Title: CBSDUF6 (DUF21 domain-containing protein At4g33700), Arabidopsis thaliana

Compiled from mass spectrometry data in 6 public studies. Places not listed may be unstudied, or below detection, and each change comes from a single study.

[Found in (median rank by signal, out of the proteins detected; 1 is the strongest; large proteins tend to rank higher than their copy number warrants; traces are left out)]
root  no. 3800 of 7300 (2 studies, 3600 to 3900)
seed  no. 4800 of 7800 (1 study)

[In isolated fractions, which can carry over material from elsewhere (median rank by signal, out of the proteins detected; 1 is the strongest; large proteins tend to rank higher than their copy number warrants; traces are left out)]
seed, polysomes  no. 1300 of 5300 (1 study)

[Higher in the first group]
deg1 mutant vs wild type after 24 h in liquid medium [15-day-old Arabidopsis thaliana Col-0 seedlings grown on MS agar with 1% sucrose]: quantified only in deg1 24 h (n=5)

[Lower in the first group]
imbibed (48 h) vs after-ripened seeds, monosomal fraction [seeds of Arabidopsis thaliana accession Col-0]: 4.1× (n=3)
imbibed (48 h) vs after-ripened seeds, monosomal fraction [seeds of Arabidopsis thaliana accession Cvi-0]: 3× (n=3)

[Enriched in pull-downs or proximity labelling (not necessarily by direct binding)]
CASP1-TurboID vs cytosolic TurboID [streptavidin pull-downs from roots of Arabidopsis thaliana seedlings fed biotin]: quantified only in CASP1-TurboID (n=3)